# Drosophila melanogaster CG30491;CG30495 (NADP-retinol dehydrogenase)

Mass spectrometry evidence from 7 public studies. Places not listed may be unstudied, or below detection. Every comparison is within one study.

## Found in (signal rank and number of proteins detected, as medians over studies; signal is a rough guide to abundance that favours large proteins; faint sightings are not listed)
* S2 cells	rank 540 of 1400 (1 study)
* S2 cells (Drosophila melanogaster with Cricket paralysis virus)	rank 560 of 1400 (1 study)
* flight muscle	rank 1100 of 2200 (1 study)
* testis	rank 2100 of 5700 (1 study)
* head	rank 2800 of 5800 (2 studies, 2300 to 3300)

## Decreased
* P. entomophila infection (16 h) vs uninfected, in dissected guts of adult female Drosophila melanogaster: 1.6× (n=5)
* salm knockdown vs wild type, in indirect flight muscles of adult Drosophila melanogaster: 2.8× (n=2)

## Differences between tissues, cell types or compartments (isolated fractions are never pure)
* jump muscle vs flight muscle, in Drosophila melanogaster: 3.7× lower (n=2)